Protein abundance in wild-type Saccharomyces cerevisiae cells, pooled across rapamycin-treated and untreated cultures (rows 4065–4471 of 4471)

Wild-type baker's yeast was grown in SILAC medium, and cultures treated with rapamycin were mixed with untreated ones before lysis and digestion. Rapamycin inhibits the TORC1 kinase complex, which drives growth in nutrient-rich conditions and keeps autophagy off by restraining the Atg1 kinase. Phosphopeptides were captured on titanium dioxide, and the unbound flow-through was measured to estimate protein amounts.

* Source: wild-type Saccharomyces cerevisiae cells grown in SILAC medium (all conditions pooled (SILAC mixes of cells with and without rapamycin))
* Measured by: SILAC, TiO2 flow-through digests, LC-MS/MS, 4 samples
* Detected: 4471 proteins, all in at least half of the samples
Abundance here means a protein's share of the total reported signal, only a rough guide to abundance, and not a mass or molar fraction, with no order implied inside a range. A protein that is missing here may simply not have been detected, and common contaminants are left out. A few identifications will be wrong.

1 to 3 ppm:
* AAR2 A1 cistron-splicing factor AAR2
* AEP3 ATPase expression protein 3
* AIM4 Altered inheritance of mitochondria protein 4
* APC11 Anaphase-promoting complex subunit 11
* APJ1 J domain-containing protein APJ1
* ARG81 Arginine metabolism regulation protein II
* ARN1 Siderophore iron transporter ARN1
* ATP25 ATPase synthesis protein 25, mitochondrial
* BAS1 Myb-like DNA-binding protein BAS1
* BPH1 Beige protein homolog 1
* BSC6 Bypass of stop codon protein 6
* BUB3 Spindle assembly checkpoint protein BUB3
* CAB5 Dephospho-CoA kinase CAB5
* CBP1 Cytochrome B pre-mRNA-processing protein 1
* CCE1 Cruciform cutting endonuclease 1, mitochondrial
* CNN1 Inner kinetochore subunit CNN1
* CWC21 Pre-mRNA-splicing factor CWC21
* DPB11 DNA replication regulator DPB11
* DSC3 DSC E3 ubiquitin ligase complex subunit 3
* EUC1 Transcription factor-like protein EUC1
* FIN1 Filament protein FIN1
* FLP1 Site-specific recombinase Flp
* FUB1 Silencing boundary-establishment protein FUB1
* GDH3 NADP-specific glutamate dehydrogenase 2
* GEP3 Genetic interactor of prohibitins 3, mitochondrial
* GLG1 Glycogenin-1
* GLN3 Nitrogen regulatory protein GLN3
* HFL1 Vacuole membrane protein HFL1
* JJJ2 J protein JJJ2
* KAR9 Karyogamy protein KAR9
* MET16 Phosphoadenosine phosphosulfate reductase
* MPS2 Monopolar spindle protein 2
* MRPL36 Large ribosomal subunit protein bL31m
* ORC3 Origin recognition complex subunit 3
* OYE3 NADPH dehydrogenase 3
* PET100 Protein PET100, mitochondrial
* PEX3 Peroxisomal biogenesis factor 3
* PKP1 [Pyruvate dehydrogenase (acetyl-transferring)] kinase 1, mitochondrial
* PPR1 Pyrimidine pathway regulatory protein 1
* PRY2 Protein PRY2
* PUS9 tRNA pseudouridine(32) synthase, mitochondrial
* RCR1 Protein RCR1
* RFX1 RFX-like DNA-binding protein RFX1
* RIM13 Calpain-like protease 1
* RSF2 Respiration factor 2
* RTT109 Histone acetyltransferase RTT109
* SAE2 DNA endonuclease SAE2
* SEC59 Dolichol kinase
* SLM3 Mitochondrial tRNA-specific 2-thiouridylase 1
* SNM1 Ribonuclease MRP protein subunit SNM1
* SNT309 Pre-mRNA-splicing factor SNT309
* STB4 Probable transcriptional regulatory protein STB4
* STP3 Zinc finger protein STP3
* STR3 Cystathionine beta-lyase
* TEA1 TY1 enhancer activator
* THG1 tRNA(His) guanylyltransferase
* TPO1 Polyamine transporter 1
* TRK1 High-affinity potassium transport protein
* UBP9 Ubiquitin carboxyl-terminal hydrolase 9
* UPS3 Protein UPS3, mitochondrial
* VIR1 Protein virilizer
* VRG4 GDP-mannose transporter 1
* YDC1 Alkaline ceramidase YDC1
* YDL180W Uncharacterized membrane protein YDL180W
* YDR131C F-box protein YDR131C
* YGR042W Uncharacterized protein YGR042W
* YHR033W Uncharacterized protein YHR033W
* YJL206C Putative transcriptional regulatory protein YJL206C
* YNL320W Uncharacterized membrane protein YNL320W
* YNR063W Uncharacterized transcriptional regulatory protein YNR063W
* YOR296W Uncharacterized protein YOR296W
* YPR098C Uncharacterized mitochondrial outer membrane protein YPR098C
* YPT11 GTP-binding protein YPT11
* YPT35 Endosomal/vacuolar adapter protein YPT35

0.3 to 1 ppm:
* AAD16 Putative aryl-alcohol dehydrogenase AAD16
* AFT2 Iron-regulated transcriptional activator AFT2
* AGX1 Alanine--glyoxylate aminotransferase 1
* AIM44 Altered inheritance of mitochondria protein 44
* AKR2 Probable palmitoyltransferase AKR2
* APC1 Anaphase-promoting complex subunit 1
* APC2 Anaphase-promoting complex subunit 2
* APT2 Adenine phosphoribosyltransferase 2
* ART10 Arrestin-related trafficking adapter 10
* ASG7 Protein ASG7
* ASI1 ERAD-associated E3 ubiquitin-protein ligase ASI1
* ATG11 Autophagy-related protein 11
* ATG16 Autophagy protein 16
* ATG22 Autophagy-related protein 22
* ATG8 Autophagy-related protein 8
* ATH1 Periplasmic acid trehalase ATH1
* ATP22 Mitochondrial translation factor ATP22
* ATP23 Mitochondrial inner membrane protease ATP23
* ATS1 Protein KTI13
* BLS1 Biogenesis of lysosome-related organelles complex 1 subunit BLS1
* BMT5 25S rRNA (uridine(2634)-N(3))-methyltransferase
* BOP3 Protein BOP3
* BRR1 Pre-mRNA-splicing factor BRR1
* BUB1 Spindle assembly checkpoint serine/threonine-protein kinase BUB1
* CDC43 Geranylgeranyl transferase type-1 subunit beta
* CDC45 Cell division control protein 45
* CIN4 GTP-binding protein CIN4
* CIN8 Kinesin-like protein CIN8
* CLN1 G1/S-specific cyclin CLN1
* CNL1 Biogenesis of lysosome-related organelles complex 1 subunit CNL1
* COX16 Cytochrome c oxidase assembly protein COX16, mitochondrial
* COX23 Cytochrome c oxidase-assembly factor COX23, mitochondrial
* CPR8 Peptidyl-prolyl cis-trans isomerase CYP8
* CRD1 Cardiolipin synthase (CMP-forming)
* CSM3 Chromosome segregation in meiosis protein 3
* CSS1/HPF1 Secreted protein CSS1
* CTM1 Cytochrome c lysine N-methyltransferase 1
* CTP1 Tricarboxylate transport protein
* CUE2 Endonuclease CUE2
* CUP1-2/CUP1-1 Copper metallothionein 1-2
* CUS2 Cold sensitive U2 snRNA suppressor 2
* CWC23 Pre-mRNA-splicing factor CWC23
* CWP1 Cell wall protein CWP1
* DAL80 Nitrogen regulatory protein DAL80
* DCG1 Protein DCG1
* DCN1 Defective in cullin neddylation protein 1
* DFG16 Protein DFG16
* DIG2 Down-regulator of invasive growth 2
* DLS1 Protein DLS1
* DUR3 Urea active transporter
* ECM3 Protein ECM3
* ECM9 Protein ECM9
* EFM2 Protein-lysine N-methyltransferase EFM2
* ENB1 Siderophore iron transporter ENB1
* EOS1 N-glycosylation protein EOS1
* ERP4 Protein ERP4
* FIG4 Polyphosphoinositide phosphatase
* FOB1 DNA replication fork-blocking protein FOB1
* FTH1 Iron transporter FTH1
* FUN14 Protein FUN14
* FYV4 Small ribosomal subunit protein mS41
* GCN4 General control transcription factor GCN4
* GFD2 Good for full DBP5 activity protein 2
* GIC1 GTPase-interacting component 1
* GUF1 Translation factor GUF1, mitochondrial
* GUT1 Glycerol kinase
* HAL9 Halotolerance protein 9
* HMS2 Probable transcription factor HMS2
* HOT13 Helper of Tim protein 13
* HSP32/HSP33/SNO4 Probable glutathione-independent glyoxalase HSP32
* HST1 NAD-dependent protein deacetylase HST1
* HST4 NAD-dependent histone deacetylase HST4
* ICL1 Isocitrate lyase
* ICL2 Mitochondrial 2-methylisocitrate lyase ICL2
* ICS2 Increased copper sensitivity protein 2
* ICY1 Interacting with cytoskeleton protein 1
* IMA1 Oligo-1,6-glucosidase IMA1
* IML3 Inner kinetochore subunit IML3
* INO2 Protein INO2
* INO4 Protein INO4
* IRC19 Increased recombination centers protein 19
* IRC3 Putative ATP-dependent helicase IRC3
* IRC7 Putative cystathionine beta-lyase
* ITT1 E3 ubiquitin-protein ligase ITT1
* IZH1 ADIPOR-like receptor IZH1
* IZH2 ADIPOR-like receptor IZH2
* JJJ3 Diphthamide biosynthesis protein 4
* LAG2 Cullin-associated NEDD8-dissociated protein 1 homolog
* LAM4 Membrane-anchored lipid-binding protein LAM4
* LDB17 Protein LDB17
* MAK32 Protein MAK32
* MBB1 Uncharacterized protein MBB1
* MBR1 Mitochondrial biogenesis regulation protein 1
* MCM10 Minichromosome maintenance protein 10
* MDM32 Mitochondrial distribution and morphology protein 32
* MDM34 Mitochondrial distribution and morphology protein 34
* MDM36 Mitochondrial distribution and morphology protein 36
* MHT1 Homocysteine S-methyltransferase 1
* MIH1 M-phase inducer phosphatase
* MKK2 MAP kinase kinase MKK2/SSP33
* MMP1 S-methylmethionine permease 1
* MMS4 Crossover junction endonuclease MMS4
* MND2 Anaphase-promoting complex subunit MND2
* MNE1 Protein MNE1
* MRP35 Large ribosomal subunit protein bL35m
* MSB4 GTPase-activating protein MSB4
* MSG5 Tyrosine-protein phosphatase MSG5
* MSL1 U2 small nuclear ribonucleoprotein B''
* MSS1 tRNA modification GTPase MSS1, mitochondrial
* MSS2 Protein MSS2, mitochondrial
* NBP1 NAP1-binding protein
* NIP100 Protein NIP100
* NSE3 Non-structural maintenance of chromosome element 3
* PAC1 Nuclear distribution protein PAC1
* PET20 Protein PET20, mitochondrial
* PEX22 Peroxisome assembly protein 22
* PEX27 Peroxisomal membrane protein PEX27
* PEX8 Peroxisomal biogenesis factor 8
* POP3 Ribonucleases P/MRP protein subunit POP3
* POP4 RNases MRP/P 32.9 kDa subunit
* PSY3 Platinum sensitivity protein 3
* PTC6 [Pyruvate dehydrogenase [acetyl-transferring]]-phosphatase 2, mitochondrial
* PTK1 Serine/threonine-protein kinase PTK1/STK1
* PTP2 Tyrosine-protein phosphatase 2
* QDR3 Quinidine resistance protein 3
* REV1 DNA repair protein REV1
* RIB7 2,5-diamino-6-ribosylamino-4(3H)-pyrimidinone 5'-phosphate reductase
* RNH1 Ribonuclease H
* ROG1 Putative lipase ROG1
* RRG8 Required for respiratory growth protein 8, mitochondrial
* RRI1 COP9 signalosome complex subunit 5
* RRI2 COP9 signalosome complex subunit 10
* RRN3 RNA polymerase I-specific transcription initiation factor RRN3
* RSB1 Sphingoid long-chain base transporter RSB1
* RTR2 RNA polymerase II subunit B1 CTD phosphatase RTR2
* RTT105 Regulator of Ty1 transposition protein 105
* SCD5 Protein SCD5
* SCM3 Protein SCM3
* SED1 Cell wall protein SED1
* SEN15 tRNA-splicing endonuclease subunit SEN15
* SGS1 ATP-dependent helicase SGS1
* SHE1 Mitotic spindle-associated protein SHE1
* SIA1 Protein SIA1
* SIC1 Protein SIC1
* SLD2 DNA replication regulator SLD2
* SLI1 N-acetyltransferase SLI1
* SLX5 E3 ubiquitin-protein ligase complex SLX5-SLX8 subunit SLX5
* SNA4 Protein SNA4
* SNF11 Transcription regulatory protein SNF11
* SNG1 Nitrosoguanidine resistance protein SNG1
* SNN1 Biogenesis of lysosome-related organelles complex 1 subunit SNN1
* SPC29 Spindle pole component 29
* SPC72 Gamma tubulin complex adapter SPC72
* SPO12 Sporulation-specific protein 12
* SPO71 Prospore membrane adapter protein SPO71
* SPO73 Sporulation-specific protein 73
* SPP381 Pre-mRNA-splicing factor SPP381
* SPT10 Protein SPT10
* SRF1 Regulator of phospholipase D SRF1
* SSA3 Heat shock protein SSA3
* SSN8 RNA polymerase II holoenzyme cyclin-like subunit
* SSY5 SPS-sensor serine protease component SSY5
* STE14 Protein-S-isoprenylcysteine O-methyltransferase
* STE7 Serine/threonine-protein kinase STE7
* STP2 Transcription factor STP2
* SUV3 ATP-dependent RNA helicase SUV3, mitochondrial
* SWC7 SWR1-complex protein 7
* SYS1 Protein SYS1
* TAT2 Tryptophan permease
* TDA5 Uncharacterized oxidoreductase TDA5
* TEL2 Telomere length regulation protein TEL2
* TFC6 Transcription factor tau 91 kDa subunit
* THI3 Thiamine metabolism regulatory protein THI3
* TOS4 Protein TOS4
* TRS85 Trafficking protein particle complex III-specific subunit 85
* UCC1 F-box protein UCC1
* UIP5 Protein UIP5
* URA10 Orotate phosphoribosyltransferase 2
* VAB2 Biogenesis of lysosome-related organelles complex 1 subunit VAB2
* VHS1 Serine/threonine-protein kinase VHS1
* VPS38 Vacuolar protein sorting-associated protein 38
* VPS71 Vacuolar protein sorting-associated protein 71
* VPS73 Vacuolar protein sorting-associated protein 73
* YAP7 AP-1-like transcription factor YAP7
* YBL059W Uncharacterized protein YBL059W
* YBL081W Uncharacterized protein YBL081W
* YBR071W Uncharacterized protein YBR071W
* YBR220C Uncharacterized membrane protein YBR220C
* YBR285W Putative uncharacterized protein YBR285W
* YDL157C Uncharacterized protein YDL157C, mitochondrial
* YDR338C Uncharacterized transporter YDR338C
* YDR387C Probable metabolite transport protein YDR387C
* YER158C Uncharacterized protein YER158C
* YFL065C Uncharacterized protein YFL065C
* YGL108C Uncharacterized protein YGL108C
* YGR201C Putative elongation factor 1 gamma homolog
* YHL008C Uncharacterized transporter YHL008C
* YHR131C PH domain-containing protein YHR131C
* YKL023C-A Uncharacterized protein YKL023C-A
* YKR078W Uncharacterized protein YKR078W
* YMR122W-A Uncharacterized endoplasmic reticulum membrane protein YMR122W-A
* YMR181C Uncharacterized protein YMR181C
* YMR253C Uncharacterized membrane protein YMR253C
* YNL095C Uncharacterized transporter YNL095C
* YNR061C Uncharacterized vacuolar membrane protein YNR061C
* YOL075C Uncharacterized ABC transporter ATP-binding protein/permease YOL075C
* YOR097C Uncharacterized protein YOR097C
* YOR304C-A Uncharacterized protein YOR304C-A
* YPL034W Uncharacterized protein YPL034W
* YPL107W UPF0651 protein YPL107W, mitochondrial
* YPR170W-B V-type proton ATPase subunit f
* YRR1 Zinc finger transcription factor YRR1
* YSP3 Subtilisin-like protease 3

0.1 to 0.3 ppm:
* AI1 Putative COX1/OXI3 intron 1 protein
* AIM19 Altered inheritance of mitochondria protein 19, mitochondrial
* ALG14 UDP-N-acetylglucosamine transferase subunit ALG14
* ANY1 Scramblase ANY1
* ARO80 Transcriptional activator ARO80
* ASH1 Transcriptional regulatory protein ASH1
* ATG36 Autophagy-related protein 36
* ATG9 Autophagy-related protein 9
* BMT2 25S rRNA (adenine(2142)-N(1))-methyltransferase
* BNR1 BNI1-related protein 1
* BUD8 Bud site selection protein 8
* CBT1 Cytochrome b termination protein 1
* CDC6 Cell division control protein 6
* COX14 Cytochrome c oxidase assembly protein COX14
* DFG10 Polyprenal reductase
* ERP6 Protein ERP6
* FEN2 Pantothenate transporter FEN2
* FMP23 Protein FMP23, mitochondrial
* FRE2 Ferric/cupric reductase transmembrane component 2
* GIS3 Protein GIS3
* GPI2 Phosphatidylinositol N-acetylglucosaminyltransferase GPI2 subunit
* HAL1 Halotolerance protein HAL1
* IGD1 Inhibitor of glycogen debranching 1
* IRS4 Increased rDNA silencing protein 4
* KRE29 DNA repair protein KRE29
* LIN1 Protein LIN1
* LST7 Protein LST7
* MAL33/YPR196W Maltose fermentation regulatory protein MAL33
* MCM21 Inner kinetochore subunit MCM21
* MCM22 Inner kinetochore subunit MCM22
* MDJ2 Mitochondrial DnaJ homolog 2
* MEP2 Ammonium transporter MEP2
* MGS1 DNA-dependent ATPase MGS1
* MIF2 Inner kinetochore subunit MIF2
* MPC3 Mitochondrial pyruvate carrier 3
* MSA2 Putative transcriptional activator MSA2
* MSN1 Protein MSN1
* MSR1 Arginine--tRNA ligase, mitochondrial
* NDD1 Nuclear division defective protein 1
* NTG1 Endonuclease III homolog 1
* NTR2 Pre-mRNA-splicing factor NTR2
* PCL7 PHO85 cyclin-7
* PEX12 Peroxisome assembly protein 12
* PFA4 Palmitoyltransferase PFA4
* PIP2 Peroxisome proliferation transcriptional regulator
* PKP2 [Pyruvate dehydrogenase (acetyl-transferring)] kinase 2, mitochondrial
* POT1 3-ketoacyl-CoA thiolase, peroxisomal
* PPG1 Serine/threonine-protein phosphatase PP2A-like PPG1
* PPQ1 Serine/threonine-protein phosphatase PPQ
* PRM4 Pheromone-regulated membrane protein 4
* PRP18 Pre-mRNA-splicing factor 18
* PSR2 Probable phosphatase PSR2
* PUS2 tRNA pseudouridine(27/28) synthase
* QCR9 Cytochrome b-c1 complex subunit 9, mitochondrial
* QRI7 tRNA N6-adenosine threonylcarbamoyltransferase, mitochondrial
* RFM1 Repression factor of MSEs protein 1
* RGL1 RHO1 GEF localizing protein 1
* RIM4 Meiotic activator RIM4
* RLM1 Transcription factor RLM1
* ROX3 Mediator of RNA polymerase II transcription subunit 19
* RRG9 Required for respiratory growth protein 9, mitochondrial
* RRM3 ATP-dependent DNA helicase RRM3
* SAS2 Histone acetyltransferase SAS2
* SDH6 Succinate dehydrogenase assembly factor 1, mitochondrial
* SGF11 SAGA complex subunit SGF11
* SLO1 SCOCO-like protein 1
* SLX4 Structure-specific endonuclease subunit SLX4
* SPT14 Phosphatidylinositol N-acetylglucosaminyltransferase GPI3 subunit
* SSF2 Ribosome biogenesis protein SSF2
* STP1 Transcription factor STP1
* SWE1 Mitosis inhibitor protein kinase SWE1
* TAF13 Transcription initiation factor TFIID subunit 13
* TAX4 Protein TAX4
* TRF5 Poly(A) RNA polymerase protein 1
* ULA1 NEDD8-activating enzyme E1 regulatory subunit
* VID24 GID complex substrate-recognition subunit 4
* VPS62 Vacuolar protein sorting-associated protein 62
* YAP6 AP-1-like transcription factor YAP6
* YCL049C Uncharacterized protein YCL049C
* YDL012C Lipid-anchored protein YDL012C
* YDR306C F-box protein YDR306C
* YER137C Uncharacterized protein YEL137C
* YMR265C Uncharacterized protein YMR265C
* YPL191C Ubiquitin carboxyl-terminal hydrolase MIY1
* YPR011C Uncharacterized mitochondrial carrier YPR011C

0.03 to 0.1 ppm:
* APN2 DNA-(apurinic or apyrimidinic site) endonuclease 2
* ASF2 Anti-silencing protein 2
* ASI2 Protein ASI2
* CSI2 Chitin synthase 3 complex protein CSI2
* DXO1 Decapping and exoribonuclease protein 1
* ESC8 Protein ESC8
* GPR1 G protein-coupled receptor GPR1
* GTO1 Glutathione S-transferase omega-like 1
* HRT3 F-box protein HRT3
* KAR4 Karyogamy protein KAR4
* LEE1 Zinc finger protein LEE1
* MCH1 Probable transporter MCH1
* MET30 F-box protein MET30
* MFG1 Morphogenetic regulator of filamentous growth protein 1
* MID1 Stretch-activated cation channel MID1
* NEJ1 Non-homologous end-joining protein 1
* NFI1 E3 SUMO-protein ligase SIZ2
* PET117 Protein PET117, mitochondrial
* RNH203 Ribonuclease H2 subunit C
* RRG1 Required for respiratory growth protein 1, mitochondrial
* RRG7 Required for respiratory growth protein 7, mitochondrial
* RRN5 RNA polymerase I-specific transcription initiation factor RRN5
* RRT8 Outer spore wall protein RRT8
* SMP3 GPI mannosyltransferase 4
* SRL3 Protein SRL3
* TAM41 Phosphatidate cytidylyltransferase, mitochondrial
* UBP11 Ubiquitin carboxyl-terminal hydrolase 11
* YFR045W Uncharacterized mitochondrial carrier YFR045W
* YJR015W Uncharacterized endoplasmic reticulum membrane protein YJR015W
* YMD8 Putative nucleotide-sugar transporter YMD8
* YML020W Uncharacterized protein YML020W
* YML037C Uncharacterized protein YML037C

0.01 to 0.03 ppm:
* CDC23 Anaphase-promoting complex subunit CDC23
* MRP10 Small ribosomal subunit protein mS37
* PIB1 E3 ubiquitin-protein ligase PIB1